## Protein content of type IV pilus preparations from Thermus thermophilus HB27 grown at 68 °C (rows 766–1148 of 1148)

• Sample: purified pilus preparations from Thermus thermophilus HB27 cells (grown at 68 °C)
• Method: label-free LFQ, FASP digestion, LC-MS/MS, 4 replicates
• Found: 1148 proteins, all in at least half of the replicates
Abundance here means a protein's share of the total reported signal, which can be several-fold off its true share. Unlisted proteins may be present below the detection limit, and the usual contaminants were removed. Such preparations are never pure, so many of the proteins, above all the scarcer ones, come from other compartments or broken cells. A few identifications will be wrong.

Gene	Protein name	Abundance (ppm)	Found in
TT_C1763	Methyltransferase	34	3/4
TT_C0057	NADH dehydrogenase	34	4/4
thiE	Thiamine-phosphate synthase	34	4/4
TT_P0110	Uncharacterized protein	34	3/4
murI	Glutamate racemase	33	4/4
TT_C0853	Thioredoxin reductase	33	3/4
TT_C1456	Thiamine-binding protein	33	4/4
argB	Acetylglutamate kinase	33	3/4
TT_C1005	Serine protease-like protein	33	4/4
TT_P0134	Hypothetical conserved protein	33	4/4
hacB	Homoaconitase small subunit	32	3/4
TT_C0455	Transcriptional repressor	32	3/4
hicd	Isocitrate/homoisocitrate dehydrogenase	32	4/4
pyrG	CTP synthase	32	4/4
TT_C1229	Probable two-component response regulator	31	4/4
TT_C0996	Uncharacterized protein	30	4/4
TT_C0983	Putative acyltransferase	30	4/4
TT_P0171	Hypothetical conserved protein	30	3/4
gpsA	Glycerol-3-phosphate dehydrogenase [NAD(P)+]	30	3/4
TT_C0140	Hypothetical conserved protein	30	3/4
smpB	SsrA-binding protein	30	4/4
TT_C0934	ABC transporter periplasmic binding protein	29	4/4
TT_C0462	Transcriptional regulator	29	4/4
TT_C0886	Acetyl-coenzyme A synthetase	29	4/4
TT_C1833	Quinone oxidoreductase	29	4/4
TT_C1529	Aminopeptidase	29	4/4
rpoZ	DNA-directed RNA polymerase subunit omega	29	4/4
TT_C0489	Stage V sporulation protein R	29	4/4
TT_C0892	UPF0145 protein TT_C0892	28	3/4
purN	Phosphoribosylglycinamide formyltransferase	28	4/4
TT_C0271	Hypothetical cytosolic protein	28	4/4
TT_P0075	Type IV pilin	28	4/4
TT_C1588	DNA polymerase III holoenzyme tau subunit	28	4/4
bioB	Biotin synthase	28	3/4
TT_C1341	Carboxylesterase	28	3/4
TT_C0685	Uncharacterized protein	28	3/4
TT_C1231	Protein phosphatase 2C	28	4/4
gntR	Putative transcriptional regulator, gntR family protein	28	4/4
TT_C1007	OsmC family protein	27	4/4
TT_C1290	dITP/XTP pyrophosphatase	27	4/4
TT_C1645	Hypothetical conserved protein	27	2/4
TT_C0279	Probable glycosyltransferase	27	4/4
TT_C1970	Hypothetical conserved protein	27	4/4
TT_C1195	DNA pantothenate metabolism flavoprotein	27	3/4
msrA	Peptide methionine sulfoxide reductase MsrA	27	4/4
TT_C0387	L-serine dehydratase	27	3/4
cbiD	Cobalt-precorrin-5B C(1)-methyltransferase	26	3/4
TT_C1002	LUD domain-containing protein	26	4/4
TT_C1481	NIPSNAP family containing protein	26	4/4
TT_P0020	Hypothetical conserved protein	26	4/4
menG	Demethylmenaquinone methyltransferase	25	4/4
TT_C0540	Hypothetical membrane spanning protein	25	4/4
TT_C1478	Putative pre-16S rRNA nuclease	25	4/4
TT_C1539	Beta-ureidopropionase	25	4/4
TT_C1784	Hypothetical conserved protein	25	3/4
pyrE	Orotate phosphoribosyltransferase	25	3/4
tal	Probable transaldolase	25	3/4
serS	Serine--tRNA ligase	25	4/4
tgt	Queuine tRNA-ribosyltransferase	25	4/4
TT_C1376	3-oxoadipate enol-lactonase	25	4/4
TT_C0368	PEGA domain-containing protein	25	4/4
TT_C0635	Hypothetical conserved protein	25	4/4
TT_C1399	Sulfide dehydrogenase (Flavocytochrome C)	25	4/4
TT_C0074	Probable jag protein	25	3/4
trkA	Trk system potassium uptake protein trkA	24	4/4
moaC	Cyclic pyranopterin monophosphate synthase accessory protein	24	3/4
hisC	Histidinol-phosphate aminotransferase	24	4/4
TT_C0672	UPF0109 protein TT_C0672	24	3/4
mnmE	tRNA modification GTPase MnmE	23	3/4
TT_P0115	GGDEF domain-containing protein	23	4/4
tatA	Sec-independent protein translocase protein TatA	23	4/4
TT_C1154	Hypothetical conserved protein	23	4/4
TT_C1704	Type II toxin-antitoxin system HicB family antitoxin	23	4/4
sbcD	Nuclease SbcCD subunit D	23	4/4
TT_C0869	Putative restriction endonuclease domain-containing protein	23	4/4
phoB	Phosphate regulon transcriptional regulatory protein phoB	23	4/4
pyrB	Aspartate carbamoyltransferase catalytic subunit	23	4/4
uppS	Isoprenyl transferase	23	4/4
TT_C1652	Histidinol-phosphatase	22	4/4
TT_P0113	Uncharacterized protein	22	3/4
TT_C1490	Initial dioxygenase ferredoxin subunit	22	4/4
TT_C0534	Enoyl-CoA hydratase/3,2-trans-enoyl-CoA isomerase/3-hydroxyacyl-CoA dehydrogenase	22	4/4
TT_C1065	Long-chain-fatty-acid-CoA ligase	22	4/4
aroE	Shikimate dehydrogenase (NADP(+))	22	3/4
TT_C0321	Phosphomethylpyrimidine kinase/hydroxymethylpyrimidine kinase	22	4/4
TT_C1000	Cysteine-rich domain-containing protein	22	4/4
TT_P0112	Uncharacterized protein	22	4/4
aidB	Acyl-CoA dehydrogenase aidB	22	4/4
TT_C0988	Uncharacterized RNA methyltransferase TT_C0988	22	4/4
TT_C0529	UDP-galactopyranose mutase	22	3/4
TT_C0129	(S)-2-hydroxy-acid oxidase chain D	22	4/4
trmN	tRNA (guanine(6)-N2)-methyltransferase	21	4/4
TT_C0545	Hypothetical conserved protein	21	4/4
TT_C0938	Probable ATP transporter, ATP-binding protein	21	3/4
TT_C0478	Lipoprotein	21	3/4
TT_C1209	Putative dehydrogenase	21	4/4
TT_C0542	Hypothetical cytosolic protein	21	3/4
rpmG	Large ribosomal subunit protein bL33	21	4/4
prmA	Ribosomal protein L11 methyltransferase	21	4/4
proB	Glutamate 5-kinase	20	3/4
TT_C1827	Uncharacterized protein	20	4/4
TT_C0559	Methyltransferase	20	4/4
recR	Recombination protein RecR	20	4/4
TT_C1694	VOC domain-containing protein	20	4/4
TT_C0147	Hypothetical conserved protein	20	4/4
fumC	Fumarate hydratase class II	19	4/4
TT_C1232	Uncharacterized protein	19	4/4
TT_P0180	Hypothetical conserved protein	19	4/4
TT_C1467	RNA 2,3-cyclic phosphodiesterase	19	3/4
TT_C1618	Phosphoglycerate mutase	19	4/4
TT_C0815	Phosphatidylserine decarboxylase	19	4/4
TT_C0898	3-hydroxybutyryl-CoA dehydrogenase	19	4/4
TT_C1291	Octaprenyl-diphosphate synthase	19	4/4
TT_C0261	Large-conductance mechanosensitive channel	19	3/4
TT_C1671	Cytochrome c oxidase polypeptide I+III	19	3/4
ebsC	EbsC protein	19	4/4
TT_C1642	Molybdopterin biosynthesis mog protein	19	4/4
TT_C1382	Hypothetical cytosolic protein	19	3/4
TT_C0422	Sensory transduction histidine kinase	18	4/4
TT_C1691	23S rRNA methyltransferase	18	3/4
TT_C0687	Putative protease/transporter	18	4/4
ftsK	Cell division protein ftsK	18	3/4
TT_C1969	Oxidoreductase	18	4/4
tdh	L-threonine 3-dehydrogenase	18	3/4
aroC	Chorismate synthase	18	4/4
TT_C0891	Uncharacterized protein	18	4/4
TT_P0105	CRISPR system Cms protein Csm4	18	3/4
TT_C1640	Folylpolyglutamate synthase	18	4/4
TT_C1485	Isocitrate lyase	18	3/4
TT_C1585	Putative amidotransferase	18	4/4
rpmC	Large ribosomal subunit protein uL29	18	4/4
asnC	Transcriptional regulatory protein, asnC family	18	3/4
TT_C1856	Serine/threonine protein kinase	17	4/4
TT_C0435	Glutaryl-CoA dehydrogenase	17	3/4
TT_C1068	Phosphohydrolase	17	4/4
TT_P0221	Alpha-glucosidase	17	4/4
TT_C0900	Zinc protease	17	3/4
TT_C0555	Hypothetical conserved protein	17	4/4
TT_P0128	ATP-dependent DNA helicase RecQ	17	3/4
TT_C1184	Ribose-phosphate pyrophosphokinase	17	3/4
TT_C1806	DNA-directed DNA polymerase	16	4/4
TT_C1977	Glucose-1-phosphate adenylyltransferase	16	4/4
metG	Methionine--tRNA ligase	16	4/4
TT_C0303	Thioredoxin family protein	16	4/4
mqnB	Futalosine hydrolase	16	4/4
rsmH	Ribosomal RNA small subunit methyltransferase H	16	4/4
aroB	3-dehydroquinate synthase	16	4/4
TT_C0044	Deoxyguanosinetriphosphate triphosphohydrolase-like protein	16	4/4
TT_C0676	Methylmalonyl-CoA mutase small subunit	16	3/4
TT_C0795	Amino acid ABC transporter, ATP-binding protein	16	3/4
TT_C1289	DUF155 domain-containing protein	16	4/4
TT_P0117	Hypothetical conserved protein	16	3/4
nfo	Endonuclease 4	15	4/4
TT_C0182	Enoyl-CoA hydratase	15	4/4
TT_C1656	Methylenetetrahydrofolate reductase	15	4/4
argH	Argininosuccinate lyase	15	4/4
TT_C1900	Hypothetical conserved protein	15	4/4
phr	Deoxyribodipyrimidine photo-lyase	15	4/4
cobB	NAD-dependent protein deacylase	15	2/4
TT_C0692	Hypothetical conserved protein	15	4/4
TT_C0461	DNA polymerase III epsilon chain-like protein	15	3/4
lmbE	LmbE-related protein	15	3/4
TT_C1442	Transcriptional regulatory protein	15	4/4
mgtE	Magnesium transporter MgtE	15	3/4
TT_C0369	Hypothetical conserved protein	15	4/4
TT_C0145	NurA domain-containing protein	15	3/4
TT_C0196	Hypothetical conserved protein	15	4/4
TT_C0991	Divalent cation tolerance protein	15	4/4
lepA	Elongation factor 4	15	4/4
TT_C0726	Hypothetical conserved protein	14	3/4
TT_C0162	Hypothetical cytosolic protein	14	4/4
TT_C1458	Uncharacterized protein	14	3/4
nrdR	Transcriptional repressor NrdR	14	4/4
TT_C1410	Hypothetical cytosolic protein	14	4/4
ruvB	Holliday junction branch migration complex subunit RuvB	14	3/4
TT_P0161	Ribonucleoside-diphosphate reductase beta chain	14	3/4
TT_C1509	Putative DNA polymerase III subunit	14	4/4
TT_C1884	Hydrolase (HAD superfamily)	14	4/4
TT_C0499	16S rRNA m(5)C 967 methyltransferase	14	4/4
TT_C0191	Acetyl-CoA acetyltransferase	13	4/4
hrcA	Heat-inducible transcription repressor HrcA	13	4/4
TT_C1518	Ferripyochelin binding protein	13	3/4
TT_C0004	Hypothetical conserved protein	13	3/4
fimA	Major pilin protein fimA	13	3/4
TT_C0720	UDP-N-acetylmuramate--L-alanine ligase	13	3/4
hisZ	ATP phosphoribosyltransferase regulatory subunit	13	4/4
TT_C0130	Malate synthase	13	2/4
TT_C1974	Hypothetical conserved protein	12	4/4
TT_C0820	Response regulator	12	4/4
TT_C1785	Mg(2+) chelatase family protein	12	4/4
TT_C1238	Roadblock/LAMTOR2 domain-containing protein	12	4/4
TT_P0054	NADH-ubiquinone oxidoreductase 39 kDa subunit/NADH dehydrogenase	12	2/4
TT_C1668	Uncharacterized protein	12	3/4
TT_C0552	Esterase	12	4/4
mqnE	Aminodeoxyfutalosine synthase	12	4/4
TT_P0162	Ribonucleoside-diphosphate reductase alpha chain	12	3/4
trpF	N-(5-phosphoribosyl)anthranilate isomerase	12	3/4
TT_P0165	Regulator of SigK	12	3/4
TT_C0111	Probable serine/threonine protein phosphatase	11	2/4
uvrB	UvrABC system protein B	11	3/4
TT_C0677	Methylmalonyl-CoA mutase large subunit	11	3/4
pckA	Phosphoenolpyruvate carboxykinase (ATP)	11	4/4
TT_C0847	2-isopropylmalate synthase	11	4/4
TT_C0824	Putative phosphoslipase	11	3/4
TT_C1338	Uncharacterized protein	11	4/4
TT_C0298	Ribosomal RNA small subunit methyltransferase E	11	4/4
TT_C1733	Cleavage and polyadenylation specificity factor, 100 kDa subunit	11	4/4
mqnC	Cyclic dehypoxanthine futalosine synthase	11	3/4
merR	Probable transcriptional regulator, merR family	11	4/4
panC	Pantothenate synthetase	11	4/4
TT_C0443	(S)-2-hydroxy-acid oxidase chain D	11	4/4
TT_C0207	Uncharacterized protein	11	4/4
mqnA	Chorismate dehydratase	11	3/4
lytR	Membrane-bound protein lytR	11	3/4
TT_C0764	N(1)-aminopropylagmatine ureohydrolase	11	3/4
TT_P0220	Probable beta-galactosidase protein	11	4/4
TT_C1795	Dihydropteroate synthase	10	4/4
pilN	Competence protein pilN	10	2/4
TT_C0187	Glycerol-3-phosphate acyltransferase	10	3/4
TT_C0214	UPF0340 protein TT_C0214	10	3/4
TT_C0619	L-aspartate oxidase	10	4/4
pyrH	Uridylate kinase	10	3/4
TT_C1094	ABC transporter substrate-binding protein	10	3/4
carA	Carbamoyl phosphate synthase small chain	10	3/4
TT_C1492	Anthranilate synthase component II/para-aminobenzoate synthase glutamine amidotransferase component II	10	3/4
TT_C0066	Uncharacterized protein	10	3/4
TT_C0402	Hypothetical conserved protein	10	4/4
gcvT	Aminomethyltransferase	10	3/4
ylmE	Pyridoxal phosphate homeostasis protein	9.9	3/4
TT_C1448	Ribosomal-protein-alanine acetyltransferase	9.9	2/4
glgA	Glycogen synthase	9.7	4/4
ttuA	tRNA-5-methyluridine(54) 2-sulfurtransferase	9.5	3/4
TT_P0120	CRISPR type III-associated protein domain-containing protein	9.5	3/4
TT_P0116	Hypothetical conserved protein	9.5	4/4
TT_C0021	Ferredoxin	9.5	3/4
TT_P0071	Galactose-1-phosphate uridylyltransferase	9.2	3/4
pfkA	ATP-dependent 6-phosphofructokinase	9.2	2/4
TT_C0479	tRNA nucleotidyltransferase	9.2	4/4
nadD	Probable nicotinate-nucleotide adenylyltransferase	9.2	3/4
phaN	PhaN	9.2	4/4
TT_C0568	Pyruvate dehydrogenase E1 component beta subunit	9.1	2/4
thyX	Flavin-dependent thymidylate synthase	9.1	3/4
TT_C0410	Short chain dehydrogenase/reductase	9	2/4
gltX	Glutamate--tRNA ligase	9	3/4
coaE	Dephospho-CoA kinase	8.9	4/4
ccmH	Cytochrome C-type biogenesis protein ccmH	8.9	4/4
TT_C0995	Transporter	8.8	3/4
TT_C1657	Putative ATP/GTP-binding integral membrane protein	8.8	3/4
ispF	2-C-methyl-D-erythritol 2,4-cyclodiphosphate synthase	8.7	2/4
TT_C0621	Nicotinate-nucleotide pyrophosphorylase	8.7	4/4
ribH	6,7-dimethyl-8-ribityllumazine synthase	8.6	3/4
TT_C0623	Beta-ketoadipyl CoA thiolase	8.6	4/4
TT_P0082	Hypothetical conserved protein	8.5	4/4
aspS	Aspartate--tRNA ligase	8.5	4/4
TT_P0201	CRISPR-associated protein Cas5	8.4	3/4
dnaJ	Chaperone protein DnaJ	8.4	3/4
dxr	1-deoxy-D-xylulose 5-phosphate reductoisomerase	8.4	3/4
comB	Probable 2-phosphosulfolactate phosphatase	8.4	3/4
purU	Formyltetrahydrofolate deformylase	8.2	3/4
kefC	Glutathione-regulated potassium-efflux system protein kefC	8	3/4
TT_C0411	Dehydrogenase family protein (Alcohol)	8	4/4
TT_C1693	Putative Rossmann fold nucleotide-binding protein	7.9	3/4
murM	MurM	7.7	4/4
TT_C1256	Putative aminotransferase B	7.7	2/4
TT_C1757	2-oxoisovalerate dehydrogenase subunit alpha	7.6	4/4
TT_C1940	Putative glycolate oxidase subunit E	7.6	3/4
TT_C1653	Uncharacterized protein	7.6	2/4
TT_C0104	Putative T-histone deacetylase	7.5	2/4
ispE	4-diphosphocytidyl-2-C-methyl-D-erythritol kinase	7.5	3/4
thiC	Phosphomethylpyrimidine synthase	7.4	3/4
TT_C0637	Polyphosphate kinase	7.4	4/4
hisG	ATP phosphoribosyltransferase	7.4	2/4
TT_C0248	Hypothetical conserved protein	7.4	3/4
TT_C0357	Hydrolase (HAD superfamily)	7.3	3/4
TT_C0596	Homoprotocatechuate 2,3-dioxygenase	7.2	3/4
rsmG	Ribosomal RNA small subunit methyltransferase G	7.2	3/4
pilC	Pili assembly protein pilC	7.2	3/4
coaD	Phosphopantetheine adenylyltransferase	7.2	3/4
purF	Amidophosphoribosyltransferase	7.1	4/4
TT_C1150	Hypothetical cytosolic protein	7.1	4/4
TT_C1149	Adenylosuccinate lyase	7.1	2/4
chdC	Coproheme decarboxylase	6.9	3/4
TT_C1051	Cytochrome c domain-containing protein	6.9	4/4
TT_C0253	5-methyltetrahydrofolate-homocysteine methyltransferase	6.8	4/4
ftsE	Cell division ATP-binding protein ftsE	6.8	4/4
TT_C1573	Glycerol-3-phosphate-binding protein	6.8	3/4
TT_C0165	Ribosomal RNA small subunit methyltransferase C	6.7	4/4
TT_C0814	PatA-like N-terminal domain-containing protein	6.7	4/4
TT_C1067	DUF2267 domain-containing protein	6.6	2/4
TT_C0457	Fumarylacetoacetate hydrolase family protein	6.6	2/4
argF	Ornithine carbamoyltransferase	6.5	2/4
clpX	ATP-dependent Clp protease ATP-binding subunit ClpX	6.5	3/4
pacL	Putative cation-transporting ATPase pacL	6.5	3/4
TT_C1523	ATPase	6.5	4/4
recG	ATP-dependent DNA helicase recG-related protein	6.4	3/4
TT_C0914	SAM-dependent methyltransferase	6.3	3/4
TT_C1162	Hydroxymethylglutaryl-CoA lyase	6.3	2/4
TT_C0234	Hypothetical conserved protein	6.2	3/4
TT_P0085	Hypothetical conserved protein	6	3/4
TT_C1592	2-oxoacid-ferredoxin oxidoreductase	6	4/4
TT_C0206	Hypothetical conserved protein	6	3/4
TT_C1639	Ferric uptake regulation protein	6	3/4
TT_P0211	ATPase	6	4/4
TT_C0434	DNA-directed DNA polymerase	5.9	4/4
TT_C0312	Uroporphyrinogen-III synthase	5.8	4/4
TT_C0330	Acetyl-CoA acetyltransferase	5.8	4/4
TT_C0397	L-allo-threonine aldolase	5.7	4/4
TT_C0837	Putative restriction endonuclease domain-containing protein	5.7	4/4
livM	Branched-chain amino acid transport system permease protein livM/branched-chain amino acid transport ATP-binding protein livG	5.7	2/4
murD	UDP-N-acetylmuramoylalanine--D-glutamate ligase	5.6	3/4
ruvA	Holliday junction branch migration complex subunit RuvA	5.5	4/4
TT_P0198	Uncharacterized protein	5.5	3/4
hisA	1-(5-phosphoribosyl)-5-[(5-phosphoribosylamino)methylideneamino] imidazole-4-carboxamide isomerase	5.3	3/4
TT_C1885	Hypothetical conserved protein	5.3	3/4
thrB	Homoserine kinase	5.3	3/4
TT_C0055	2-phosphosulfolactate phosphatase	5.2	3/4
bmrU	Protein bmrU	5.2	3/4
deoB	Phosphopentomutase	5.1	3/4
menC	o-succinylbenzoate synthase	5	3/4
TT_C1064	Metal dependent hydrolase	4.9	4/4
TT_C1085	phospholipase D	4.9	4/4
recX	Regulatory protein RecX	4.8	3/4
TT_C1136	Phosphoenolpyruvate synthase	4.8	3/4
TT_C0259	Hypothetical conserved protein	4.7	4/4
TT_C0749	Ferric enterobactin esterase-related protein	4.7	2/4
TT_P0127	Uncharacterized protein	4.7	3/4
TT_C1210	N-acetyltransferase domain-containing protein	4.7	4/4
TT_C0032	Dehydrogenase	4.5	3/4
TT_C0380	Transporter	4.5	3/4
TT_C1513	Sugar-binding protein	4.5	3/4
aroK	Shikimate kinase	4.4	4/4
TT_C0832	Uncharacterized protein	4.4	3/4
paaB	Phenylacetic acid degradation protein paaB	4.4	2/4
TT_C0208	Pyruvyl-transferase	4.3	3/4
TT_C0735	Hypothetical conserved protein	4.3	4/4
TT_C0517	Probable chlorohydrolase	4.2	3/4
TT_C0569	Pyruvate decarboxylase alpha subunit-like protein	4.1	2/4
TT_C1718	Oxygen-insesitive NAD(P)H nitroreductase/dihydropteridine reductase	4	2/4
hisB	Imidazoleglycerol-phosphate dehydratase	4	2/4
TT_C1171	Putative ribonuclease	4	3/4
TT_C0028	Hypothetical conserved protein	3.9	2/4
TT_C0817	Two-component system histidine kinase	3.9	3/4
TT_P0002	Cob(I)alamin adenosyltransferase	3.7	4/4
hslV	ATP-dependent protease subunit HslV	3.7	3/4
ispD	2-C-methyl-D-erythritol 4-phosphate cytidylyltransferase	3.7	3/4
dprA	Competence protein dprA	3.6	3/4
TT_C0449	Probable lactoylglutathione lyase	3.5	3/4
cas5d	CRISPR pre-crRNA endoribonuclease Cas5d	3.5	3/4
TT_C0798	Putative excisionase	3.4	3/4
TT_C1071	ABC transporter ATP-binding protein	3.3	4/4
TT_P0132	Hypothetical conserved protein	3.3	3/4
priA	Probable primosomal protein N	3.3	3/4
TT_C0284	Pleiotropic regulatory protein	3.2	3/4
TT_C1181	Membrane dipeptidase	3.1	3/4
TT_C1072	Transcription regulator, crp family	2.9	3/4
glnQ	Glutamine transport ATP-binding protein glnQ	2.8	4/4
TT_C1428	N6 adenine-specific DNA methyltransferase N-terminal domain-containing protein	2.8	3/4
TT_C0531	Pyrrolidone-carboxylate peptidase	2.6	3/4
TT_C0839	Hypothetical cytosolic protein	2.6	2/4
TT_C1649	Hypothetical conserved protein	2.4	3/4
asnS	Asparagine--tRNA ligase	2.4	3/4
TT_C1641	Aspartate aminotransferase	2.4	3/4
TT_C0625	Multidrug resistance protein B	2.2	3/4
TT_C0948	UDP-N-acetylglucosamine 2-epimerase	2.2	3/4
TT_C1179	Peptidase S33 tripeptidyl aminopeptidase-like C-terminal domain-containing protein	2.1	3/4
TT_C0285	UDP-N-acetylglucosamine 2-epimerase	2.1	3/4
TT_C0063	Sugar kinase	1.9	4/4
cobQ	Cobyric acid synthase	1.8	2/4
TT_C0667	L-serine dehydratase	1.7	2/4
pyrR	Bifunctional protein PyrR	1.7	3/4
exbD	Putative biopolymer transport exbD protein	1.7	2/4
TT_C0573	ABC transporter ATP-binding protein	1.6	4/4
TT_C1370	Laccase	1.6	2/4
mqnD	1,4-dihydroxy-6-naphtoate synthase	1.3	3/4
TT_C1226	Uncharacterized protein	1.3	3/4
TT_C1412	Thymidine phosphorylase	1.1	3/4
TT_C1956	Phosphoglycerate mutase/fructose-2,6-bisphosphatase	1	2/4
TT_C0180	Bioflim formation protein	1	3/4
rsmA	Ribosomal RNA small subunit methyltransferase A	0.97	2/4
TT_C1129	Methyltransferase	0.63	3/4
TT_C1035	Hypothetical membrane spanning protein	0.55	2/4
TT_P0225	Bacterial transcriptional activator domain-containing protein	0.4	3/4
murG	UDP-N-acetylglucosamine--N-acetylmuramyl-(pentapeptide) pyrophosphoryl-undecaprenol N-acetylglucosamine transferase	0.28	2/4